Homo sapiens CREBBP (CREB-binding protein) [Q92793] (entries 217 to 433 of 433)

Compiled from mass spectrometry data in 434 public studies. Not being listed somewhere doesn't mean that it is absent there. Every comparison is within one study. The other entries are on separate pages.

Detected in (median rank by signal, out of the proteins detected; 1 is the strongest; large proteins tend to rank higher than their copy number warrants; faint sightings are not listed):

Huh7 cells [rank 4200 of 7600 (7 studies, 3200 to 5400)]
A375R cells [rank 3600 of 5600 (1 study)]
HFFF2 cells [rank 4000 of 6700 (1 study)]
H441 cells [rank 4300 of 7700 (2 studies, 3400 to 5200)]
KYSE-270 cells [rank 4500 of 8300 (1 study)]
MDA-MB-231-LM2 cells [rank 3700 of 5600 (1 study)]
esophagus [rank 3800 of 6000 (1 study)]
GAMG cells [rank 4200 of 7400 (1 study)]
glioblastoma cells [rank 4600 of 8700 (2 studies, 3700 to 5500)]
ovarian tumor [rank 4500 of 8100 (2 studies, 4000 to 4900)]
cancer-associated fibroblasts [rank 4100 of 6700 (2 studies, 4000 to 4100)]
prostate cancer cells [rank 4500 of 8400 (2 studies, 4500 to 4600)]
iPSC-derived cardiomyocytes [rank 4600 of 8500 (2 studies, 4200 to 5000)]
VL-17A cells [rank 3900 of 6100 (1 study)]
EGI-1 cells [rank 3800 of 5800 (1 study)]
stem cell-derived cerebral organoids [rank 3700 of 5600 (1 study)]
PC-3 cells [rank 4200 of 7000 (4 studies, 3400 to 6100)]
U-87 MG cells [rank 4300 of 7400 (1 study)]
OCI-Ly1 cells [rank 4500 of 7900 (1 study)]
Kasumi-1 cells [rank 3900 of 5900 (1 study)]
Caco-2 cells (Homo sapiens with Severe acute respiratory syndrome coronavirus 2) [rank 4400 of 7400 (1 study)]
ovarian clear cell carcinoma cells [rank 4000 of 6100 (1 study)]
HUVEC-CS cells [rank 3900 of 5900 (1 study)]
T cells [rank 3800 of 5400 (1 study)]
293T cells [rank 4500 of 7600 (1 study)]
IMR-90 cells [rank 4800 of 8500 (1 study)]
osteoblasts [rank 4400 of 7100 (1 study)]
PSN1 cells [rank 4900 of 8900 (1 study)]
293T cells (Homo sapiens with Severe acute respiratory syndrome coronavirus 2) [rank 4500 of 7600 (1 study)]
HaCaT cells (Homo sapiens with Human alphaherpesvirus 1) [rank 4000 of 5800 (1 study)]
pancreatic tumor [rank 4800 of 8200 (2 studies, 3500 to 6100)]
gastric cancer cell lines [rank 4600 of 7500 (1 study)]
colon cancer cells [rank 4200 of 6100 (1 study)]
thoracic aorta [rank 4400 of 6800 (1 study)]
SNU-423 cells [rank 4400 of 6600 (1 study)]
peripheral blood mononuclear cells [rank 4300 of 6300 (1 study)]
mobilized peripheral blood CD34+ cells [rank 5000 of 8300 (1 study)]
TT cells [rank 4900 of 8100 (1 study)]
head and neck squamous cell carcinoma tumor [rank 5300 of 9200 (1 study)]
QBI-293 cells [rank 4600 of 7000 (1 study)]
Hep3B2.1-7 cells [rank 4500 of 6600 (1 study)]
RKO cells [rank 4700 of 7300 (3 studies, 3900 to 5100)]
OPM-2 cells [rank 5000 of 8100 (1 study)]
CD4+ T cells [rank 4900 of 7700 (2 studies, 4500 to 5200)]
leukemic stem/progenitor cells [rank 4900 of 7800 (1 study)]
KM12 cells [rank 4600 of 6700 (1 study)]
SNU-C5 cells [rank 5000 of 8000 (1 study)]
HEK293 Flp-In cells [rank 5100 of 8400 (1 study)]
Huh7 cells (Homo sapiens with Severe acute respiratory syndrome coronavirus 2) [rank 4900 of 7600 (1 study)]
Ishikawa cells [rank 4700 of 6800 (1 study)]
SNU-C5 cells (Homo sapiens with Escherichia coli) [rank 5400 of 9100 (1 study)]
EBC-1 cells [rank 4800 of 7100 (1 study)]
N/TERT-1 keratinocytes [rank 4800 of 6900 (1 study)]
iPSC-derived dopaminergic neurons [rank 5400 of 8800 (1 study)]
prefrontal cortex [rank 5500 of 8500 (1 study)]
brain endothelial cells [rank 5500 of 8500 (1 study)]
aortic endothelial cells [rank 5600 of 8600 (1 study)]
T-REx-293 cells [rank 5700 of 8900 (1 study)]
COR-L24 cells [rank 5500 of 8500 (1 study)]
HMy2.C1R cells [rank 5300 of 7700 (1 study)]
LPS141 cells [rank 5600 of 8200 (1 study)]
kidney tubular epithelial cells [rank 5900 of 9200 (1 study)]
LP-1 cells [rank 5500 of 8100 (1 study)]
kidney endothelial cells [rank 5800 of 8500 (1 study)]
LNCaP cells [rank 5900 of 8800 (1 study)]
lung endothelial cells [rank 5900 of 8500 (1 study)]
NCI-H660 cells [rank 6600 of 9500 (1 study)]

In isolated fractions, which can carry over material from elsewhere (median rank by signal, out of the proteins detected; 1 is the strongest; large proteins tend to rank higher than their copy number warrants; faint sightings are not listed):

pancreatic stellate cells, cell surface [rank 100 of 1800 (1 study)]
fibroblasts, nucleus [rank 780 of 6600 (1 study)]
fibroblasts, nucleus (Homo sapiens with Murine respirovirus) [rank 890 of 6600 (1 study)]
HAP1 cells, nucleus [rank 580 of 2400 (1 study)]
KBM-7 cells, chromatin [rank 880 of 3200 (1 study)]
HEK293T cells, microsomes [rank 1200 of 5600 (1 study)]
HEK293F cells, nucleus [rank 1300 of 5100 (1 study)]
glioblastoma cells, mitochondria-associated membranes [rank 1800 of 7500 (1 study)]

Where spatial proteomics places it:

nucleus [U2OS cells, NCI-H1568 cells, NCI-H1975 cells, NCI-H2009 cells, NCI-H727 cells, Flp-In 293 cells, HEK293 cells, SGBS preadipocytes, iNeurons, CFBE41o- cells]
nucleosol [HCC827 cells, MCF7 cells, NCI-H322 cells]

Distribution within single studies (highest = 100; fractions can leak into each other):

MCF7 cells 100, LCC2 cells 97, HCC1569 cells 84, HCC70 cells 76, down to BT-549 cells 55
MDA-MB-453 cells 100, HCC1599 cells 79, HCC2157 cells 60, BT-549 cells 55, down to HCC1937 cells 44
embryoid bodies 100, induced pluripotent stem cells 84, foreskin fibroblasts 48
induced pluripotent stem cells 100, HT-29 cells 72, RKO cells 32
OCI-AML3 cells 100, KG-1a cells 97, SET-2 cells 94, OCI-AML2 cells 93, down to Kasumi-1 cells 41
CAL-33 cells 100, HEK293T cells 96, SK-N-AS cells 58, Jurkat cells 36
AsPC-1 cells 100, PANC-1 cells 91, MIA PaCa-2 cells 78, Panc 10.05 cells 77, down to HPAC cells 29
fractions of HEK293T cells: whole 100, microsomes 59, REEP5-positive ER membrane vesicles 40
fractions of HEK293T cells: whole 100, microsomes 58, SEC61b-positive ER membrane vesicles 41

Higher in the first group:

MG132 (from 2 h after infection) vs no MG132, in vaccinia virus infection at 12 h [human HFFF-TERT fibroblasts]: 1.8x (n=3)
iPSC 201B7 vs parental dermal fibroblasts [human induced pluripotent stem cells 201B7 vs human dermal fibroblasts HDF1388 in culture]: 2.8x (n=3)
hepatocellular carcinoma tumor vs adjacent non-tumor tissue [liver tissue from patients with hepatocellular carcinoma]: 2.4x (n=124)
classical Hodgkin lymphoma cells vs germinal centre B cells [laser-microdissected cells from FFPE lymph node tissue of a patient with composite lymphoma]: 2.2x (n=4, technical repeats)
STAU1 knockdown vs control [human RD embryonal rhabdomyosarcoma cells]: 1.9x (n=3)
500 nM decitabine vs untreated [human SKOV3-IP1 ovarian cancer cells]: 1.6x (n=3)

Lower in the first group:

CR-1-31-B (10 nM, 36 h) vs DMSO [human A375 melanoma cells]: 1.8x (n=4)
CR-1-31-B (10 nM, 36 h) vs DMSO [BRAF-inhibitor-resistant human A375R melanoma cells selected with PLX4032]: 1.6x (n=4)
EBV infection (4 days) vs uninfected [primary B cells isolated from human peripheral blood and cultured]: 1.4x (n=3)
EBV infection (7 days) vs uninfected [primary B cells isolated from human peripheral blood and cultured]: 1.4x (n=3)
EBV infection (14 days) vs uninfected [primary B cells isolated from human peripheral blood and cultured]: 1.5x (n=3)
EBV infection (28 days) vs uninfected [primary B cells isolated from human peripheral blood and cultured]: 1.4x (n=3)
prototypic OROV BeAn infection vs mock [brain organoids derived from human induced pluripotent stem cells]: 2x (n=3)
day 70 vs day 0 of differentiation [human cerebral organoids derived from stem cells]: 1.4x (n=4)
day 120 vs day 0 of differentiation [human cerebral organoids derived from stem cells]: 1.5x (n=4)
cortical organoids (IDMA medium) vs undifferentiated iPSCs [10-week cortical organoids differentiated from human induced pluripotent stem cells vs human induced pluripotent stem cells (UCLiOO017-A-1 line)]: 3.2x (n=3)
cortical organoids (BrainPhys medium) vs undifferentiated iPSCs [10-week cortical organoids differentiated from human induced pluripotent stem cells vs human induced pluripotent stem cells (UCLiOO017-A-1 line)]: 6.9x (n=3)
doxycycline-induced EWSR1-FLI1 knockdown vs untreated [human EW-1 Ewing sarcoma cells with doxycycline-inducible EWSR1-FLI1 shRNA]: 1.6x (n=3)
MG132 vs DMSO in cysteine-free medium [human HEK293T cells]: 1.5x (n=4)
vaccinia virus 8 h vs 18 h mock [human HFFF-TERT fibroblasts]: 1.4x (n=3)
vaccinia virus 12 h vs 18 h mock [human HFFF-TERT fibroblasts]: 1.6x (n=3)
vaccinia virus 18 h vs 18 h mock [human HFFF-TERT fibroblasts]: 1.8x (n=3)
MVA infection with cytosine arabinoside (18 h) vs mock-infected [human HFFF-TERT telomerase-immortalised foreskin fibroblasts]: 1.4x (n=2)
narciclasine (24 h) vs DMSO [human HMC3 microglial cells]: 2.1x (n=3)
Torin2 (24 h) vs DMSO [human HMC3 microglial cells]: 2.8x (n=3)
PSTK knockout vs wild type, both treated with BSO [human HT-1080 cells]: 2.1x (n=5)
replicative senescent vs proliferative [NP-40-insoluble fraction of human IMR90 lung fibroblasts]: 1.6x (n=4)
Inflachromene (5 days) vs untreated [proliferative early-passage human IMR90 lung fibroblasts]: 2x (n=3)
induced hepatocytes vs iPSCs, both control [induced hepatocytes differentiated from human iPSCs in culture vs human induced pluripotent stem cells]: 1.8x (n=5)
day 7 of neuronal induction vs undifferentiated iPSCs [human iPSC-derived cells carrying doxycycline-inducible NGN2, cultured feeder-free]: 1.7x (n=3)
day 14 of neuronal induction vs undifferentiated iPSCs [human iPSC-derived cells carrying doxycycline-inducible NGN2, cultured feeder-free]: 2x (n=3)
day 60 vs day 5 of maturation, wild type [human iPSC-derived cardiomyocytes]: quantified only in WT day 5 (n=3)
day 60 vs day 5 of maturation, cTnC D65A mutant [human iPSC-derived cardiomyocytes]: 7.6x (n=3)
day 7 of neuronal differentiation vs undifferentiated iPSCs [human KOLF2.1J iPSCs differentiated into neurons in culture]: 2.2x (n=5)
day 10 of neuronal differentiation vs undifferentiated iPSCs [human KOLF2.1J iPSCs differentiated into neurons in culture]: 2.7x (n=5)
day 14 of neuronal differentiation vs undifferentiated iPSCs [human KOLF2.1J iPSCs differentiated into neurons in culture]: 3.5x (n=5)
day 21 of neuronal differentiation vs undifferentiated iPSCs [human KOLF2.1J iPSCs differentiated into neurons in culture]: 3.9x (n=5)
day 28 of neuronal differentiation vs undifferentiated iPSCs [human KOLF2.1J iPSCs differentiated into neurons in culture]: 4.5x (n=5)
day 5 vs day 0 of doxycycline-induced NGN3 differentiation [human NGN3-inducible iPSC-derived neurons (NGN3m line) differentiated in culture]: 2.5x (n=3)
day 5 vs day 3 of doxycycline-induced NGN3 differentiation [human NGN3-inducible iPSC-derived neurons (NGN3m line) differentiated in culture]: 2.9x (n=3)
day 13 of differentiation vs day 0 iPSCs [human Ff-I01 iPSCs differentiated into hepatocyte-like cells in 2D culture]: 1.7x (n=3)
day 17 of differentiation vs day 0 iPSCs [human Ff-I01 iPSCs differentiated into hepatocyte-like cells in 2D culture]: 3.2x (n=2)
day 21 of differentiation vs day 0 iPSCs [human Ff-I01 iPSCs differentiated into hepatocyte-like cells in 2D culture]: 2.6x (n=3)
imatinib-resistant ImR vs parental K562, both drug-free [human K562 chronic myeloid leukemia cells and their imatinib-resistant derivative ImR]: 1.4x (n=4)
compound T (48 h) vs DMSO [human LNCaP cells]: 1.7x (n=3)
STARD7 shRNA knockdown vs control shRNA [human MCF7 breast cancer cells]: 2.8x (n=3)
palbociclib (7 days) vs DMSO, in serum-containing medium [human MDA-MB-231 breast cancer cells]: 1.7x (n=2)
palbociclib (7 days) vs DMSO, serum-free medium for the last 24 h [human MDA-MB-231 breast cancer cells]: 1.8x (n=3)
WEHI-092 (10 µM, 24 h) vs DMSO [human MiaPaCa-2 pancreatic cancer cells]: 1.8x (n=5)
doxycycline-induced CDS2 knockout vs DMSO vehicle [human OMM2.5 uveal melanoma cells expressing Cas9 with a doxycycline-inducible CDS2 sgRNA]: 1.3x (n=3)
day 59 duct-like organoids vs day 13 pancreatic progenitors [pancreatic cells differentiated in vitro from human embryonic stem cell line HUES8]: 1.5x (n=3)
compound T (48 h) vs DMSO [human PC3 cells]: 1.7x (n=3)
day 8 vs day 0 of neuronal induction, 2D culture [human ReNcell neural stem cells differentiated into neurons]: 1.5x (n=2)
day 18 vs day 0 of neuronal induction, 2D culture [human ReNcell neural stem cells differentiated into neurons]: 1.8x (n=2)
day 18 vs day 0 of neuronal induction, 3D culture [human ReNcell neural stem cells differentiated into neurons]: 1.4x (n=2)
miR-143 mimic vs scrambled control miRNA [primary human retinal endothelial cells]: 1.6x (n=4)
FT671 vs DMSO, undifferentiated [human SH-SY5Y neuroblastoma cells]: 1.8x (n=3)
differentiation for 10 days vs undifferentiated, wild type [human SH-SY5Y neuroblastoma cells]: 2x (n=3)
doxycycline-induced EWSR1-FLI1 knockdown vs untreated [human SK-ES-1 Ewing sarcoma cells with doxycycline-inducible EWSR1-FLI1 shRNA]: 1.6x (n=3)
aging vs control [human WI-38 fibroblast cells]: 2.8x

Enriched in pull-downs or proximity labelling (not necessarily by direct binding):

N-terminal miniTurbo-SOX10 pull-down vs NLS-miniTurbo control [streptavidin pull-downs of biotinylated proteins from human A375 melanoma cells expressing miniTurbo-tagged SOX10 vs streptavidin pull-downs of biotinylated proteins from human A375 melanoma cells expressing nuclear-localized miniTurbo]: quantified only in mT-SOX10 (n=3)
BirA*-GR pull-down vs BirA* alone, both with dexamethasone [BioID streptavidin pull-downs of BirA*-GR from human Flp-In T-REx 293 cells vs streptavidin pull-downs of BirA* control from human Flp-In T-REx 293 cells]: 740x (n=2)
BirA*-CAPAM pull-down vs BirA* alone [streptavidin BioID pull-downs from human HEK293 T-REx Flp-In cells]: 4.1x (n=3)
BirA*-CAPAM pull-down vs NLS-BirA* [streptavidin BioID pull-downs from human HEK293 T-REx Flp-In cells]: quantified only in CAPAM bait (n=3)
TurboID-PARP7 pull-down vs parental cells without TurboID [streptavidin pull-downs of biotinylated proteins from human HAP1 cells]: 120x (n=3)
EYA4-APEX vs cytosolic APEX [APEX proximity-labelling streptavidin pull-downs from human HEK293 cells expressing mu-opioid receptor]: 8.5x (n=3)
EPOP L40A pull-down vs GFP alone [anti-FLAG pull-downs from human HEK293 cells stably expressing FLAG-HA-EPOP vs anti-FLAG pull-downs from human HEK293 cells stably expressing FLAG-HA-GFP]: 6x (n=4)
EPOP C-terminal mutant pull-down vs GFP alone [anti-FLAG pull-downs from human HEK293 cells stably expressing FLAG-HA-EPOP vs anti-FLAG pull-downs from human HEK293 cells stably expressing FLAG-HA-GFP]: 26x (n=4)
GlcNAz labeling vs no GlcNAz [GlcNAz click-chemistry pull-downs from human HEK293T cells]: 4.4x (n=3)
TwinStrep-AMPK alpha1 pull-down vs vector control pull-down [Strep affinity pull-downs from human HEK293T cells]: 12x (n=3)
Myc-BirA*-PARP-7 proximity labeling vs GFP-PARP-7 control [NeutrAvidin pull-downs of biotinylated proteins from human HEK293T cells overexpressing PARP-7 fusion proteins]: quantified only in BirA*-PARP-7 (n=2)
GFP-TRIB3 pull-down vs GFP alone [anti-GFP pull-downs from human HEK293T cells transiently expressing GFP-fusion proteins]: 6.6x (n=3)
BioID-Myc-EYA4 pull-down vs BioID-Myc alone [streptavidin pull-downs of biotinylated proteins from human HEK293T cells expressing BioID-Myc constructs]: 5.1x (n=4)
NRF2 E79Q miniTurbo pull-down vs NLS-miniTurbo control [streptavidin pull-downs of biotinylated proteins from human HEK293T cells expressing miniTurbo fusions]: quantified only in NRF2 E79Q (n=3)
ZNF746 miniTurbo pull-down (DMSO) vs NLS-miniTurbo control [streptavidin pull-downs of biotinylated proteins from human HEK293T cells expressing miniTurbo fusions]: quantified only in ZNF746 DMSO (n=3)
APEX2-lamin A fusion vs free APEX2 [streptavidin pull-downs of biotinylated proteins from live human HEK293T cells expressing APEX2 constructs]: 2.5x (n=4)
MCP-HSF1-VIRF2 pull-down vs unfused MCP pull-down [anti-FLAG pull-downs from human HEK293T cells expressing dCas9 and a CXCR4-targeting gRNA]: quantified only in HSF1-VIRF2 (n=4)
MCP-VIRF2-HSF1 pull-down vs unfused MCP pull-down [anti-FLAG pull-downs from human HEK293T cells expressing dCas9 and a CXCR4-targeting gRNA]: quantified only in VIRF2-HSF1 (n=4)
MCP-MLLx3-HSF1 pull-down vs unfused MCP pull-down [anti-FLAG pull-downs from human HEK293T cells expressing dCas9 and a CXCR4-targeting gRNA]: quantified only in MLLx3-HSF1 (n=4)
MCP-BEL1-VP16x2 pull-down vs unfused MCP pull-down [anti-FLAG pull-downs from human HEK293T cells expressing dCas9 and a CXCR4-targeting gRNA]: quantified only in BEL1-VP16x2 (n=4); this study has 3 more such comparisons
MYB ChIP vs IgG ChIP, both dTAG-treated [ChIP pull-downs of crosslinked chromatin from human Jurkat cells]: quantified only in dTAG MYB (n=4)
anti-ER pull-down vs rabbit IgG, both DMSO-treated [RIME pull-downs from human MCF7 cells]: quantified only in ER DMSO (n=4)
IRF9-TurboID vs TurboID-GFP, both with IFN-α2 for 20 min [streptavidin pull-downs of biotinylated proteins from human MRC-5/hTERT lung fibroblasts expressing TurboID fusions]: quantified only in IRF9 20 min (n=3)
IRF9-TurboID vs TurboID-GFP, both with IFN-α2 for 120 min [streptavidin pull-downs of biotinylated proteins from human MRC-5/hTERT lung fibroblasts expressing TurboID fusions]: quantified only in IRF9 120 min (n=3)
CXXC1 pull-down vs IgG control [anti-IgG, anti-CXXC1 and anti-SETD1 immunoprecipitations from human multiple myeloma cells]: quantified only in CXXC1 IP (n=4)
TurboID-PML wild type vs TurboID alone [streptavidin pull-downs from human U2OS cell lines stably expressing TurboID constructs]: quantified only in PML WT (n=3)
TurboID-PML 3MAS mutant vs TurboID alone [streptavidin pull-downs from human U2OS cell lines stably expressing TurboID constructs]: quantified only in PML 3MAS (n=3)
myc-BirA*-TLE1 proximity labelling vs myc-BirA* alone [streptavidin pull-downs from human U2OS cells expressing myc-BirA* constructs]: quantified only in TLE1 bait (n=2)
myc-BirA*-TLE3 proximity labelling vs myc-BirA* alone [streptavidin pull-downs from human U2OS cells expressing myc-BirA* constructs]: quantified only in TLE3 bait (n=2)
TurboID-TAp53β pull-down vs TurboID alone [streptavidin pull-downs from human U2OS Flp-In T-REx cells expressing TurboID fusions, induced with tetracycline for 24 h]: 8.4x (n=3)
TurboID-TAp53γ pull-down vs TurboID alone [streptavidin pull-downs from human U2OS Flp-In T-REx cells expressing TurboID fusions, induced with tetracycline for 24 h]: 2.9x (n=3)
TurboID-Δ40p53α pull-down vs TurboID alone [streptavidin pull-downs from human U2OS Flp-In T-REx cells expressing TurboID fusions, induced with tetracycline for 24 h]: 7.7x (n=3)
AR pull-down vs normal rabbit serum control pull-down, both with DHT for 2 h [RIME chromatin pull-downs from human VCaP cells]: quantified only in AR DMSO DHT (n=3)

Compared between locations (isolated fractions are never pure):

fibroblasts vs iPSCs [Homo sapiens]: 1.8x lower (n=3)
microsomes vs cell lysate [human HEK293T cells expressing cleavable epitope-tagged REEP5]: 1.7x lower (n=3)
microsomes vs cell lysate [human HEK293T cells expressing cleavable epitope-tagged SEC61b]: 1.7x lower (n=3)
HepG2 cells vs PH5CH hepatocytes [Homo sapiens]: 1.6x lower (n=3)
HLE cells vs PH5CH hepatocytes [Homo sapiens]: 1.5x lower (n=3)
HT-29 cells vs iPSCs [Homo sapiens]: 1.4x lower (n=3)
Huh-7 Lunet hepatoma cells vs HEK293 cells [Homo sapiens]: quantified only in HEK293 (n=4)
RKO cells vs iPSCs [Homo sapiens]: 3.1x lower (n=3)

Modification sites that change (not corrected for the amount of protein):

K1014 acetylation (Q92793): HDAC3 knockout with catalytically inactive HDAC3 vs wild type [human HAP1 cells]: 1.4x lower (n=3)
K1051 acetylation (Q92793): MS-275 (3 µM, 24 h) vs untreated [human HAP1 cells]: 1.3x lower (n=3)
K1216 acetylation (Q92793): HDAC3 knockout with catalytically inactive HDAC3 vs wild type [human HAP1 cells]: 1.4x higher (n=3)
K1367 acetylation (Q92793): MS-275 (3 µM, 24 h) vs untreated [human HAP1 cells]: 1.3x lower (n=3)
K1583 acetylation (Q92793): MS-275 (3 µM, 6 h) vs untreated [human HAP1 cells]: 1.3x lower (n=3)
K1620 acetylation (Q92793): MS-275 (3 µM, 6 h) vs untreated [human HAP1 cells]: 1.9x lower (n=3)
K1620 acetylation (Q92793): MS-275 (3 µM, 24 h) vs untreated [human HAP1 cells]: 2x lower (n=3)
K1741 acetylation (Q92793): MS-275 (3 µM, 6 h) vs untreated [human HAP1 cells]: 1.4x lower (n=3)
K1762 acetylation (Q92793): MS-275 (3 µM, 24 h) vs untreated [human HAP1 cells]: 1.4x lower (n=3)
S1019 phosphorylation (Q92793): 10% serum (10 min) vs untreated [human BT-474 cells]: 4.9x lower (n=4)
S1019 phosphorylation (Q92793): 10% serum (10 min) vs untreated [human cardiac myocytes (HCM) in culture]: 5.9x lower (n=4)
S1043 phosphorylation (Q92793): vvDD-IL2 vaccinia virus infection vs mock [human PANC-1 pancreatic carcinoma cells]: 1.4x lower (n=4)
S1072 phosphorylation (Q92793): vvDD-IL2 vaccinia virus infection vs mock [human PANC-1 pancreatic carcinoma cells]: 1.3x higher (n=4)
S1076 phosphorylation (Q92793): 10% serum (10 min) vs untreated [human DLD-1 cells]: 1.6x lower (n=4)
S121 phosphorylation (Q92793): vvDD-IL2 vaccinia virus infection vs mock [human PANC-1 pancreatic carcinoma cells]: 1.7x lower (n=4)
S2063 phosphorylation (Q92793): SARS-CoV-2 infection (24 h) vs mock [human A549-ACE2 cells]: 2.2x lower (n=3)
S2063 phosphorylation (Q92793): MRTX1257 (24 h) vs DMSO [human NCI-H358 lung cancer cells]: 1.5x higher (n=4)
S2063 phosphorylation (Q92793): cisplatin for 24 h vs untreated, V5-CT45 cells [human OVCAR5 ovarian cancer cells]: 2x lower (n=4)
S2063 phosphorylation (Q92793): DYRK1A(WT)-SFB overexpression vs parental [human RPE-1 retinal pigment epithelial cells]: 1.4x higher (n=4)
S2063 phosphorylation (Q92793): kinase-dead DYRK1A(K188R)-SFB vs wild-type DYRK1A-SFB overexpression [human RPE-1 retinal pigment epithelial cells]: 1.6x lower (n=4)
S2351 phosphorylation (Q92793): 10% serum (10 min) vs untreated [human BT-474 cells]: 1.6x lower (n=4)
S2356 phosphorylation (Q92793): 10% serum (10 min) vs untreated [human cardiac myocytes (HCM) in culture]: 12x lower (n=4)
S2425 phosphorylation (Q92793): 10% serum (10 min) vs untreated [human BT-474 cells]: 5.1x lower (n=4)
S2425 phosphorylation (Q92793): 10% serum (10 min) vs untreated [human cardiac myocytes (HCM) in culture]: 2.6x lower (n=4)
S2425 phosphorylation (Q92793): okadaic acid vs untreated [human retinal pigment epithelial cells]: 2.6x higher (n=3)
S976 phosphorylation (Q92793): 10% serum (10 min) vs untreated [human ML-1 cells]: 10x lower (n=4)
S976 phosphorylation (Q92793): cisplatin for 24 h vs untreated, V5 control cells [human OVCAR5 ovarian cancer cells]: quantified only in V5 cisplatin 24h (n=4)
S976 phosphorylation (Q92793): cisplatin for 24 h vs untreated, V5-CT45 cells [human OVCAR5 ovarian cancer cells]: quantified only in CT45 cisplatin 24h (n=4)
T974 phosphorylation (Q92793): 10% serum (10 min) vs untreated [human DLD-1 cells]: 47x higher (n=4)
T974 phosphorylation (Q92793): cisplatin for 24 h vs untreated, V5-CT45 cells [human OVCAR5 ovarian cancer cells]: quantified only in CT45 cisplatin 24h (n=4)